**XP_020950008.1 (heterogeneous nuclear ribonucleoprotein L), Sus scrofa**

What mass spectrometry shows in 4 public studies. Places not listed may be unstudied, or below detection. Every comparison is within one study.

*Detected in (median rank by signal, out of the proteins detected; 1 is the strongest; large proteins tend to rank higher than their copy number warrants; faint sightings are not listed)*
  muscle satellite cells: rank 380 of 2700 (1 study)
  heart: rank 360 of 1700 (1 study)
  skeletal muscle (thigh): rank 450 of 1700 (1 study)
  skeletal muscle (upper arm): rank 500 of 1600 (1 study)
  skeletal muscle: rank 540 of 1800 (2 studies, 470 to 620)
  maxillary alveolar bone: rank 290 of 430 (1 study)

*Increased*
  skeletal muscle of domestic pigs; DMD exon 52 deletion vs wild type, younger than 1 week: 1.7× (n=4)